Title: wdr18 WD repeat-containing protein 18 in Danio rerio

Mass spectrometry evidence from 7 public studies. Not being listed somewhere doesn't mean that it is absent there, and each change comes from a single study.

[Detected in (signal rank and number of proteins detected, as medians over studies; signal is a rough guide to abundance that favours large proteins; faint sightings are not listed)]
  retina [#820 of 1300 (1 study)]
  embryo [#2000 of 5700 (2 studies, 760 to 3300)]
  larva [#2500 of 6000 (1 study)]
  larval trunk [#3400 of 6800 (1 study)]
  liver [#3500 of 5200 (1 study)]
  PAC2 cells [#4200 of 6400 (1 study)]